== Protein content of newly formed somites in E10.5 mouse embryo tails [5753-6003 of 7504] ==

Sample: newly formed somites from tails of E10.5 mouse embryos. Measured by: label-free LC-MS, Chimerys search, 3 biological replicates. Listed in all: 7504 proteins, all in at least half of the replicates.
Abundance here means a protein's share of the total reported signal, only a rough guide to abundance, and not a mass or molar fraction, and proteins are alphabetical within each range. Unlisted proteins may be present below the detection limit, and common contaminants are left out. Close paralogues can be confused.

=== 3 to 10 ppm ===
Abhd11 – sn-1-specific diacylglycerol lipase ABHD11
Agpat5 – Putative uncharacterized protein
Alg10b – Dol-P-Glc:Glc(2)Man(9)GlcNAc(2)-PP-Dol alpha-1,2-glucosyltransferase
Amz2 – Archaemetzincin-2
Ankrd10 – Ankyrin repeat domain-containing protein 10
Ankrd40 – Ankyrin repeat domain-containing protein 40
Ap1g2 – AP-1 complex subunit gamma-like 2
Ap1s2 – AP-1 complex subunit sigma-2
Ap4m1 – Putative uncharacterized protein
Apbb1 – Amyloid beta A4 precursor protein-binding family B member 1
Armc9 – LisH domain-containing protein ARMC9
B7U582 – Heat shock protein 70-2
Bicra – BRD4-interacting chromatin-remodeling complex-associated protein
Blnk – B-cell linker protein
Bloc1s1 – Biogenesis of lysosome-related organelles complex 1 subunit 1
Ccnc – Ccnc protein
Cdh24 – Cadherin-24
Celf2 – CUGBP Elav-like family member 2
Chid1 – Chitinase domain-containing protein 1
Cited1 – Cbp/p300-interacting transactivator with Glu/Asp-rich carboxy-terminal domain 1, isoform CRA_b
Coa5 – Cytochrome c oxidase assembly factor 5
Cobl – Cordon-bleu
Col1a1 – Collagen alpha-1(I) chain
Commd1 – COMM domain containing 1
Ctsc – Putative uncharacterized protein
Cyld – Ubiquitin carboxyl-terminal hydrolase CYLD
Dcaf6 – DDB1- and CUL4-associated factor 6
Dennd2b – DENN domain-containing protein 2B
Derl2 – Derlin-2
Dip2a – Disco-interacting protein 2 homolog A
Dtd1 – D-aminoacyl-tRNA deacylase 1
Ece1 – Endothelin-converting enzyme 1
Echdc2 – Enoyl-CoA hydratase domain-containing protein 2, mitochondrial
Erf – ETS domain-containing transcription factor ERF
Exoc6 – Exocyst complex component
Faap100 – Fanconi anemia core complex-associated protein 100
Fam110a – Protein FAM110A
Fam118a – Protein FAM118A
Fbrs – Probable fibrosin-1
Galm – Aldose 1-epimerase
Garre1 – DUF4745 domain-containing protein
Gdpd1 – Lysophospholipase D GDPD1
Gemin2 – Gem-associated protein 2
Gla – Putative uncharacterized protein
Glce – D-glucuronyl C5-epimerase
Gm3839 – Glyceraldehyde-3-phosphate dehydrogenase
Gpat4 – Glycerol-3-phosphate acyltransferase 4
Gpbp1 – Vasculin
Gpr108 – Protein GPR108
Gprasp3 – G protein-coupled receptor associated sorting protein 3
Gprc5c – G protein-coupled receptor, family C, group 5, member C
Grb7 – Growth factor receptor-bound protein 7
Hdac7 – Histone deacetylase 7
Hoxb9 – Homeobox protein Hox-B9
Hsdl2 – Hydroxysteroid dehydrogenase-like protein 2
Hunk – Hunk protein
Ifrd2 – Interferon-related developmental regulator 2
Ing3 – Inhibitor of growth protein 3
Inpp5e – Putative uncharacterized protein
Itfg2 – KICSTOR complex protein ITFG2
Jmjd1c – Probable JmjC domain-containing histone demethylation protein 2C
Kdm5a – Lysine-specific demethylase 5A
Kiaa1549 – UPF0606 protein KIAA1549
Kif1c – MKIAA0706 protein
Kif3b – Kinesin-like protein
Kifap3 – Kinesin-associated protein 3
Kifc5b – Kinesin-like protein
Krit1 – Krev interaction trapped protein 1
Leng1 – Leukocyte receptor cluster member 1 homolog
Lzts1 – Leucine zipper, putative tumor suppressor 1
Maf1 – Repressor of RNA polymerase III transcription MAF1 homolog
Mef2d – Myocyte-specific enhancer factor 2D
Mgrn1 – E3 ubiquitin-protein ligase MGRN1
Mief1 – Smith-Magenis syndrome chromosome region, candidate 7-like (Human)
Mier2 – Mesoderm induction early response protein 2
Mnd1 – Meiotic nuclear division protein 1 homolog
Mtbp – Mdm2-binding protein
Mterf4 – Transcription termination factor 4, mitochondrial
Mthfr – Methylenetetrahydrofolate reductase
Mvb12a – Multivesicular body subunit 12A
Mycn – N-myc proto-oncogene protein
Mylk – Myosin light chain kinase, smooth muscle
Nab2 – NGFI-A-binding protein 2
Nav2 – Neuron navigator 2
Nfatc2ip – NFATC2-interacting protein
Nfx1 – Transcriptional repressor NF-X1
Nktr – NK-tumor recognition protein
Nmnat1 – Nicotinamide-nucleotide adenylyltransferase
Optn – Optineurin
Oxr1 – Oxidation resistance protein 1
Pcgf5 – Polycomb group RING finger protein 5
Pex1 – Peroxisomal ATPase PEX1
Pex11b – Peroxisomal membrane protein 11B
Pgm2l1 – Glucose 1,6-bisphosphate synthase
Phaf1 – Phagosome assembly factor 1
Phkb – Phosphorylase b kinase regulatory subunit beta
Pik3r1 – Phosphatidylinositol 3-kinase regulatory subunit alpha
Pinx1 – PIN2/TERF1-interacting telomerase inhibitor 1
Plekhg3 – Pleckstrin homology domain-containing family G member 3
Pltp – Phospholipid transfer protein
Polr3h – Putative uncharacterized protein
Proser1 – Proline and serine-rich protein 1
Ptprs – Receptor-type tyrosine-protein phosphatase S
Q8WUR0 – Protein C19orf12 homolog
R3hcc1l – Coiled-coil domain-containing protein R3HCC1L
R3hdm1 – R3H domain-containing 1
Rab12 – Ras-related protein Rab-12
Rab2b – Ras-related protein Rab-2B
Rab31 – Putative uncharacterized protein
Rad54l – DNA repair and recombination protein RAD54-like
Rap2b – Ras-related protein Rap-2b
Rtn4ip1 – Reticulon 4 interacting protein 1
Sav1 – Protein salvador homolog 1
Setx – Probable helicase senataxin
Smarca2 – Probable global transcription activator SNF2L2
Smim20 – Small integral membrane protein 20
Snapin – SNARE-associated protein Snapin
Snx15 – Sorting nexin-15
Sphk2 – Putative uncharacterized protein
Spp2 – Secreted phosphoprotein 24
St3gal2 – CMP-N-acetylneuraminate-beta-galactosamide-alpha-2,3-sialyltransferase 2
Stk25 – Putative uncharacterized protein
Tada3 – Transcriptional adapter 3
Tars3 – Threonine--tRNA ligase 2, cytoplasmic
Tbc1d25 – TBC1 domain family member 25
Tfap2a – Transcription factor AP-2-alpha
Tgfbi – Transforming growth factor-beta-induced protein ig-h3
Tgif2 – Homeobox protein TGIF2
Thap12 – 52 kDa repressor of the inhibitor of the protein kinase
Tle4 – Putative uncharacterized protein
Tom1l2 – TOM1-like protein 2
Tp63 – Tumor protein 63
Traf3ip1 – TRAF3-interacting protein 1
Tsen2 – tRNA-splicing endonuclease subunit Sen2
Tulp4 – Tubby-related protein 4
Ube2f – NEDD8-conjugating enzyme UBE2F
Ube2t – Ubiquitin-conjugating enzyme E2 T
Uprt – Uracil phosphoribosyltransferase homolog
Urm1 – Ubiquitin-related modifier 1
Uxt – Protein UXT
Vamp8 – Vesicle-associated membrane protein 8
Vps37c – Vacuolar protein sorting-associated protein 37C
Vps8 – Vacuolar protein sorting-associated protein 8 homolog
Vrk2 – Serine/threonine-protein kinase VRK2
Wdr54 – WD repeat-containing protein 54
Wwc2 – Protein WWC2
Zbtb14 – Putative uncharacterized protein
Zc3h7a – Zinc finger CCCH type-containing 7 A
Zfp36l2 – mRNA decay activator protein ZFP36L2
Zfp442 – Zinc finger protein 442
Zfyve21 – Zinc finger FYVE domain-containing protein 21
Znhit2 – Zinc finger, HIT domain containing 2

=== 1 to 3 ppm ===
A1E2B8 – Inducible heat shock protein 70
Ahsg – Alpha-2-HS-glycoprotein
Ap4s1 – AP-4 complex subunit sigma-1
Arhgap32 – Rho GTPase-activating protein 32
Arhgef11 – Putative uncharacterized protein
Arl5a – ADP-ribosylation factor-like protein 5A
Atp6ap1 – MFLJ00383 protein
Atp9b – Probable phospholipid-transporting ATPase IIB
Brwd3 – Bromodomain and WD repeat-containing protein 3
Cab39l – Calcium-binding protein 39-like
Ccdc112 – Coiled-coil domain-containing protein 112
Ccdc134 – Coiled-coil domain-containing protein 134
Ccdc61 – Centrosomal protein CCDC61
Cenpu – Myeloid leukemia factor 1 interacting protein
Cfap298 – Cilia- and flagella-associated protein 298
Churc1 – Protein Churchill
Clptm1l – Lipid scramblase CLPTM1L
Col2a1 – Collagen alpha-1(II) chain
Crtc2 – CREB-regulated transcription coactivator 2
Ctbs – Di-N-acetylchitobiase
Ctnnal1 – Alpha-catulin
Cuedc1 – CUE domain containing 1
Dcaf15 – DDB1- and CUL4-associated factor 15
Dcp1b – DCP1 decapping enzyme homolog b (S. cerevisiae)
Ddhd2 – Triacylglycerol hydrolase DDHD2
Dnajb2 – DnaJ homolog subfamily B member 2
Dnajc15 – DnaJ homolog subfamily C member 15
Dnajc16 – DnaJ homolog subfamily C member 16
Eno2 – Putative uncharacterized protein
Etnk1 – Putative uncharacterized protein
Fam3a – Novel protein
Fbxl20 – F-box/LRR-repeat protein 20
Fbxo28 – F-box only protein 28
Fzr1 – Putative uncharacterized protein
G6pc3 – Glucose-6-phosphatase 3
Glt8d1 – Glycosyltransferase 8 domain-containing protein 1
Gna14 – Guanine nucleotide-binding protein subunit alpha-14
Gpr107 – Expressed sequence AI790205
Gtpbp6 – Putative GTP-binding protein 6
H2-D1 – H-2 class I histocompatibility antigen, D-B alpha chain
Hsdl1 – Inactive hydroxysteroid dehydrogenase-like protein 1
Hsf1 – Heat shock transcription factor 1 gammaalpha isoform
il6st – Interleukin-6 signal transductor
Isca2 – Iron-sulfur cluster assembly 2 homolog, mitochondrial
Jarid2 – Protein Jumonji
Kansl1 – KAT8 regulatory NSL complex subunit 1
Kat5 – Histone acetyltransferase KAT5
Kmt2a – Histone-lysine N-methyltransferase 2A
Lmna – Prelamin-A/C
Lyrm4 – LYR motif-containing protein 4
Med9 – Mediator of RNA polymerase II transcription subunit 9
Mettl14 – N(6)-adenosine-methyltransferase non-catalytic subunit METTL14
Mgat5 – Mannoside acetylglucosaminyltransferase 5
Micu2 – Calcium uptake protein 2, mitochondrial
mKIAA0024 – MKIAA0024 protein
Mlx – MAX-like protein X, isoform CRA_b
Mlxip – MLX interacting protein, isoform CRA_a
Mmaa – Methylmalonic aciduria type A homolog, mitochondrial
Mrpl54 – Large ribosomal subunit protein mL54
Mrps18c – Small ribosomal subunit protein bS18m
Nars2 – Asparaginyl-tRNA synthetase
Nkapd1 – Expressed sequence AU019823
Nrbf2 – Nuclear receptor-binding factor 2
Nubpl – Iron-sulfur cluster transfer protein NUBPL
Nudt1 – Oxidized purine nucleoside triphosphate hydrolase
Plekhg5 – Pleckstrin homology domain-containing family G member 5
Pole4 – DNA polymerase epsilon subunit 4
Prkd1 – Serine/threonine-protein kinase D1
Prune2 – Protein prune homolog 2
Rabl3 – Rab-like protein 3
Rex1bd – Required for excision 1-B domain-containing protein
Ric1 – RAB6A-GEF complex partner protein 1
Rigi – Antiviral innate immune response receptor RIG-I
Ring1 – Ring finger protein 1
Rragd – Ras-related GTP-binding protein D
S100a13 – Protein S100-A13
Sfrp2 – Putative uncharacterized protein
Siah1a – E3 ubiquitin-protein ligase SIAH1A
Siva1 – Apoptosis regulatory protein Siva
Ska1 – SKA complex subunit 1
Slc20a2 – Sodium-dependent phosphate transporter 2
Sox9 – MKIAA4243 protein
Spint1 – Putative uncharacterized protein
Tent4a – Terminal nucleotidyltransferase 4A
Tent4b – Non-canonical poly(A) RNA polymerase PAPD5
Tinf2 – Putative uncharacterized protein
Tmem120a – Transmembrane protein 120A
Tmem131 – Transmembrane protein 131
Tmem237 – Transmembrane protein 237
Topors – E3 ubiquitin-protein ligase Topors
Tor1aip2 – Torsin-1A-interacting protein 2
Trappc6a – Trafficking protein particle complex subunit 6A
Trmu – Mitochondrial tRNA-specific 2-thiouridylase 1
Tspan13 – Tetraspanin-13
Vash1 – Vasohibin 1
Wdr45 – WD repeat domain phosphoinositide-interacting protein 4
Wdr81 – WD repeat-containing protein 81
Xrcc4 – DNA repair protein XRCC4
Zhx1 – MKIAA4149 protein